# PF3D7_1336800, Nuclear migration protein nudC, Plasmodium falciparum

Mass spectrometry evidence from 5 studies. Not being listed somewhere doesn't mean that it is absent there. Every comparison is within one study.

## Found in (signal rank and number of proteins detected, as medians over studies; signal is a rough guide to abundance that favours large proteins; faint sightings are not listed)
asexual blood stage (Plasmodium falciparum with Homo sapiens)	no. 510 of 5900 (1 study)
cultured cells	no. 460 of 3800 (2 studies, 330 to 590)
stage V gametocytes	no. 580 of 2300 (1 study)
cultured cells (Plasmodium falciparum with Homo sapiens)	no. 1300 of 2600 (1 study)
gametocytes	no. 2100 of 4300 (1 study)